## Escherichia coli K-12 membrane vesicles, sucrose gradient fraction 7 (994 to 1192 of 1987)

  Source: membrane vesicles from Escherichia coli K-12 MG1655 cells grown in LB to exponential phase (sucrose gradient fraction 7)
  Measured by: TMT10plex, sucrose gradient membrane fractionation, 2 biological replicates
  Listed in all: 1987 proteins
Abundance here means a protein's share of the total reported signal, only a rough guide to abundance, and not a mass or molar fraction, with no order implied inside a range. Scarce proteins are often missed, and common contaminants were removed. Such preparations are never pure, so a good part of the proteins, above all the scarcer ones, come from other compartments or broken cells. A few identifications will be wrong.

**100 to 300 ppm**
gene	accession	description	usual_location
aaaT	P46854	L-amino acid N-acetyltransferase AaaT	
ade	P31441	Adenine deaminase	
adeP	P31466	Adenine permease AdeP	cell inner membrane
alsA	P32721	D-allose import ATP-binding protein AlsA	cell inner membrane
alx	P42601	Putative membrane-bound redox modulator Alx	cell inner membrane
amiA	P36548	N-acetylmuramoyl-L-alanine amidase AmiA	periplasm
ampE	P0AE14	Protein AmpE	cell inner membrane
ampH	P0AD70	D-alanyl-D-alanine-carboxypeptidase/endopeptidase AmpH	cell inner membrane
ansB	P00805	L-asparaginase 2	periplasm
ansP	P77610	L-asparagine permease	cell inner membrane
argS	P11875	Arginine--tRNA ligase	cytoplasm
aroK	P0A6D7	Shikimate kinase 1	cytoplasm
aspC	P00509	Aspartate aminotransferase	cytoplasm
baeR	P69228	Transcriptional regulatory protein BaeR	cytoplasm
bglX	P33363	Periplasmic beta-glucosidase	periplasm
btuD	P06611	Vitamin B12 import ATP-binding protein BtuD	cell inner membrane
ccmF	P33927	Cytochrome c-type biogenesis protein CcmF	cell inner membrane
cdd	P0ABF6	Cytidine deaminase	
chaA	P31801	Sodium-potassium/proton antiporter ChaA	cell inner membrane
clcA	P37019	H(+)/Cl(-) exchange transporter ClcA	cell inner membrane
cobS	P36561	Adenosylcobinamide-GDP ribazoletransferase	cell inner membrane
crl	P24251	Sigma factor-binding protein Crl	cytoplasm
csiE	P54901	Stationary phase-inducible protein CsiE	
csqR	P32144	HTH-type transcriptional repressor CsqR	
csrA	P69913	Carbon storage regulator	cytoplasm
cusR	P0ACZ8	Transcriptional regulatory protein CusR	cytoplasm
cvrA	P76007	K(+)/H(+) antiporter NhaP2	cell inner membrane
cysE	P0A9D4	Serine acetyltransferase	cytoplasm
cysZ	P0A6J3	Sulfate transporter CysZ	cell inner membrane
ddlB	P07862	D-alanine--D-alanine ligase B	cytoplasm
dgcN	P46139	Diguanylate cyclase DgcN	cell inner membrane
dhaL	P76014	PEP-dependent dihydroxyacetone kinase, ADP-binding subunit DhaL	cytoplasm
dinG	P27296	ATP-dependent DNA helicase DinG	
dlsT	P42628	Probable serine transporter	cell inner membrane
dmsB	P18776	Anaerobic dimethyl sulfoxide reductase chain B	
dnaN	P0A988	Beta sliding clamp	cytoplasm
dppB	P0AEF8	Dipeptide transport system permease protein DppB	cell inner membrane
dtpB	P36837	Dipeptide and tripeptide permease B	cell inner membrane
dusA	P32695	tRNA-dihydrouridine(20/20a) synthase	
ecnA	P0ADB4	Entericidin A	cell membrane
fabF	P0AAI5	3-oxoacyl-[acyl-carrier-protein] synthase 2	
fabR	P0ACU5	HTH-type transcriptional repressor FabR	cytoplasm
fabY	P0ADQ2	Probable acyltransferase FabY	
fhuE	P16869	Hydroxamate siderophore receptor FhuE	cell outer membrane
fieF	P69380	Cation-efflux pump FieF	cell inner membrane
fliI	P52612	Flagellum-specific ATP synthase	cytoplasm
fliP	P0AC05	Flagellar biosynthetic protein FliP	cell inner membrane and bacterial flagellum basal body
flk	P15286	Flagellar regulator flk	cell inner membrane
frdD	P0A8Q3	Fumarate reductase subunit D	cell inner membrane
fre	P0AEN1	NAD(P)H-flavin reductase	
frr	P0A805	Ribosome-recycling factor	cytoplasm
frsA	P04335	Esterase FrsA	
garD	P39829	Galactarate dehydratase (L-threo-forming)	
gcvP	P33195	Glycine dehydrogenase (decarboxylating)	
glrR	P0AFU4	Transcriptional regulatory protein GlrR	cytoplasm
gltJ	P0AER3	Glutamate/aspartate import permease protein GltJ	cell inner membrane
gntP	P0AC94	High-affinity gluconate transporter	cell inner membrane
gntU	P0AC96	Low-affinity gluconate transporter	cell inner membrane
gpmA	P62707	2,3-bisphosphoglycerate-dependent phosphoglycerate mutase	
grpE	P09372	Protein GrpE	cytoplasm
gsk	P0AEW6	Guanosine-inosine kinase	
gss	P0AES0	Bifunctional glutathionylspermidine synthetase/amidase	
hda	P69931	DnaA regulatory inactivator Hda	cell inner membrane
hfq	P0A6X3	RNA-binding protein Hfq	cytoplasm
hisB	P06987	Histidine biosynthesis bifunctional protein HisB	cytoplasm
holA	P28630	DNA polymerase III subunit delta	
holB	P28631	DNA polymerase III subunit delta'	
hprR	P76340	Transcriptional regulatory protein HprR	cytoplasm
hpt	P0A9M2	Hypoxanthine phosphoribosyltransferase	cytoplasm
hyaB	P0ACD8	Hydrogenase-1 large chain	cell membrane
hybB	P37180	Probable Ni/Fe-hydrogenase 2 b-type cytochrome subunit	cell inner membrane
hypB	P0AAN3	Hydrogenase maturation factor HypB	
hypD	P24192	Hydrogenase maturation factor HypD	
hypE	P24193	Carbamoyl dehydratase HypE	
ihfA	P0A6X7	Integration host factor subunit alpha	cytoplasm and nucleoid
ilvB	P08142	Acetolactate synthase isozyme 1 large subunit	
insL1	P0CF91	Putative transposase InsL for insertion sequence element IS186A	
intA	P32053	Prophage integrase IntA	
kbl	P0AB77	2-amino-3-ketobutyrate coenzyme A ligase	
kch	P31069	Voltage-gated potassium channel Kch	cell inner membrane
kdgR	P76268	HTH-type transcriptional regulator KdgR	cytoplasm
kdsA	P0A715	2-dehydro-3-deoxyphosphooctonate aldolase	cytoplasm
kefB	P45522	Glutathione-regulated potassium-efflux system protein KefB	cell inner membrane
lgt	P60955	Phosphatidylglycerol--prolipoprotein diacylglyceryl transferase	cell inner membrane
lpxB	P10441	Lipid-A-disaccharide synthase	
lrhA	P36771	Probable HTH-type transcriptional regulator LrhA	
lsrR	P76141	Transcriptional regulator LsrR	cytoplasm
lysO	P75826	Lysine exporter LysO	cell inner membrane
mdoC	P75920	Glucans biosynthesis protein C	cell membrane
mdtC	P76399	Multidrug resistance protein MdtC	cell inner membrane
mepS	P0AFV4	Murein DD-endopeptidase MepS/Murein LD-carboxypeptidase	cell outer membrane
miaA	P16384	tRNA dimethylallyltransferase	
mlaC	P0ADV7	Intermembrane phospholipid transport system binding protein MlaC	periplasm
mliC	P28224	Membrane-bound lysozyme inhibitor of C-type lysozyme	cell outer membrane
mprA	P0ACR9	Transcriptional repressor MprA	
mrr	P24202	Type IV methyl-directed restriction enzyme EcoKMrr	
mtgA	P46022	Biosynthetic peptidoglycan transglycosylase	cell inner membrane
murA	P0A749	UDP-N-acetylglucosamine 1-carboxyvinyltransferase	cytoplasm
murE	P22188	UDP-N-acetylmuramoyl-L-alanyl-D-glutamate--2,6-diaminopimelate ligase	cytoplasm
nadR	P27278	Trifunctional NAD biosynthesis/regulator protein NadR	cell membrane and cytoplasm
nagB	P0A759	Glucosamine-6-phosphate deaminase	
narK	P10903	Nitrate/nitrite antiporter NarK	cell inner membrane
narL	P0AF28	Nitrate/nitrite response regulator protein NarL	
nikB	P33591	Nickel transport system permease protein NikB	cell inner membrane
nrdD	P28903	Anaerobic ribonucleoside-triphosphate reductase	
nrfA	P0ABK9	Cytochrome c-552	periplasm
nuoE	P0AFD1	NADH-quinone oxidoreductase subunit E	
nuoK	P0AFE4	NADH-quinone oxidoreductase subunit K	cell inner membrane
nuoN	P0AFF0	NADH-quinone oxidoreductase subunit N	cell inner membrane
oxyR	P0ACQ4	DNA-binding transcriptional dual regulator OxyR	
panB	P31057	3-methyl-2-oxobutanoate hydroxymethyltransferase	cytoplasm
panZ	P37613	PanD regulatory factor	
pbpG	P0AFI5	D-alanyl-D-alanine endopeptidase	periplasm
pckA	P22259	Phosphoenolpyruvate carboxykinase (ATP)	cytoplasm
pdeC	P32701	Probable cyclic di-GMP phosphodiesterase PdeC	cell inner membrane
pdxH	P0AFI7	Pyridoxine/pyridoxamine 5'-phosphate oxidase	
pepD	P15288	Cytosol non-specific dipeptidase	
pepN	P04825	Aminopeptidase N	cell inner membrane
pfkA	P0A796	ATP-dependent 6-phosphofructokinase isozyme 1	cytoplasm
pgm	P36938	Phosphoglucomutase	cytoplasm
ppiB	P23869	Peptidyl-prolyl cis-trans isomerase B	cytoplasm
ppk	P0A7B1	Polyphosphate kinase	cell membrane
ppsR	P0A8A4	Phosphoenolpyruvate synthase regulatory protein	
prfA	P0A7I0	Peptide chain release factor RF1	cytoplasm
prlC	P27298	Oligopeptidase A	
prmB	P39199	Ribosomal protein uL3 glutamine methyltransferase	
purM	P08178	Phosphoribosylformylglycinamidine cyclo-ligase	cytoplasm
purT	P33221	Formate-dependent phosphoribosylglycinamide formyltransferase	
rapZ	P0A894	RNase adapter protein RapZ	
ratA	P0AGL5	Ribosome association toxin RatA	
ratB	P52119	UPF0125 protein RatB	
rbsC	P0AGI1	Ribose import permease protein RbsC	cell inner membrane
recF	P0A7H0	DNA replication and repair protein RecF	cytoplasm
recJ	P21893	Single-stranded-DNA-specific exonuclease RecJ	
rfbC	P37745	dTDP-4-dehydrorhamnose 3,5-epimerase	
rffH	P61887	Glucose-1-phosphate thymidylyltransferase 2	
rimJ	P0A948	[Ribosomal protein uS5]-alanine N-acetyltransferase	cytoplasm
rlmE	P0C0R7	Ribosomal RNA large subunit methyltransferase E	cytoplasm
rlmG	P42596	Ribosomal RNA large subunit methyltransferase G	cytoplasm
rlmJ	P37634	Ribosomal RNA large subunit methyltransferase J	
rluF	P32684	Dual-specificity RNA pseudouridine synthase RluF	
rnlA	P52129	mRNA endoribonuclease toxin LS	cytoplasm
rnpA	P0A7Y8	Ribonuclease P protein component	
rpmD	P0AG51	Large ribosomal subunit protein uL30	
rsmA	P06992	Ribosomal RNA small subunit methyltransferase A	cytoplasm
rsmH	P60390	Ribosomal RNA small subunit methyltransferase H	cytoplasm
sbmA	P0AFY6	Peptide antibiotic transporter SbmA	cell inner membrane
serA	P0A9T0	D-3-phosphoglycerate dehydrogenase	
srkA	P0C0K3	Stress response kinase A	cytoplasm
tcyL	P0AFT2	L-cystine transport system permease protein TcyL	cell inner membrane
thrC	P00934	Threonine synthase	
tktA	P27302	Transketolase 1	
tnaB	P23173	Low affinity tryptophan permease	cell inner membrane
tsaB	P76256	tRNA threonylcarbamoyladenosine biosynthesis protein TsaB	cytoplasm
tyrB	P04693	Aromatic-amino-acid aminotransferase	cytoplasm
ubiD	P0AAB4	3-octaprenyl-4-hydroxybenzoate carboxy-lyase	cell membrane
ubiG	P17993	Ubiquinone biosynthesis O-methyltransferase	cytoplasm
ubiK	Q46868	Ubiquinone biosynthesis accessory factor UbiK	cytoplasm
ubiU	P45527	Ubiquinone biosynthesis protein UbiU	
udp	P12758	Uridine phosphorylase	cytoplasm
uidC	Q47706	Membrane-associated protein UidC	cell outer membrane
uspG	P39177	Universal stress protein UP12	
viaA	P0ADN0	Regulatory protein ViaA	cytoplasm and cell inner membrane
xerC	P0A8P6	Tyrosine recombinase XerC	cytoplasm
ybaT	P77400	Inner membrane transport protein YbaT	cell inner membrane
ybgC	P0A8Z3	Acyl-CoA thioester hydrolase YbgC	cell inner membrane
ybiO	P75783	Moderate conductance mechanosensitive channel YbiO	cell inner membrane
ycaL	P43674	Metalloprotease YcaL	cell inner membrane
ycbJ	P0AB03	Uncharacterized protein YcbJ	
yccF	P0AB12	Inner membrane protein YccF	cell inner membrane
ycfL	P75946	Uncharacterized protein YcfL	
ychO	P39165	Uncharacterized protein YchO	periplasm
yciA	P0A8Z0	Acyl-CoA thioester hydrolase YciA	
yciB	P0A710	Inner membrane-spanning protein YciB	cell inner membrane
ydeN	P77318	Uncharacterized sulfatase YdeN	
yebO	P64499	Uncharacterized protein YebO	cell membrane
yedE	P31064	Probable transporter YedE	cell inner membrane
yeiH	P62723	UPF0324 inner membrane protein YeiH	cell inner membrane
yejB	P0AFU0	Inner membrane ABC transporter permease protein YejB	cell inner membrane
yejE	P33915	Inner membrane ABC transporter permease protein YejE	cell inner membrane
yfbS	P0AFU2	Uncharacterized transporter YfbS	cell inner membrane
yfbV	P0A8D9	UPF0208 membrane protein YfbV	cell inner membrane
yfcC	P39263	Putative basic amino acid antiporter YfcC	cell inner membrane
ygaM	P0ADQ7	Uncharacterized protein YgaM	cell inner membrane
ygaP	P55734	Thiosulfate sulfurtransferase YgaP	cell inner membrane
ygfX	Q46824	Inner membrane protein YgfX	cell inner membrane
yghG	Q46835	Lipoprotein YghG	cell outer membrane
yicC	P23839	Endoribonuclease YicC	
yjcH	P0AF54	Inner membrane protein YjcH	cell inner membrane
yjiA	P24203	Zinc chaperone YjiA	
yjjX	P39411	Inosine/xanthosine triphosphatase	
ykgF	P77536	Uncharacterized electron transport protein YkgF	
ykgG	P77433	Uncharacterized protein YkgG	
ylaC	P0AAS0	Inner membrane protein YlaC	cell inner membrane
ynaI	P0AEB5	Low conductance mechanosensitive channel YnaI	cell inner membrane
yniA	P77739	Probable ketoamine kinase YniA	
yobH	Q2MB16	Uncharacterized protein YobH	
yrfG	P64636	GMP/IMP nucleotidase YrfG	
zraS	P14377	Sensor histidine kinase ZraS	cell inner membrane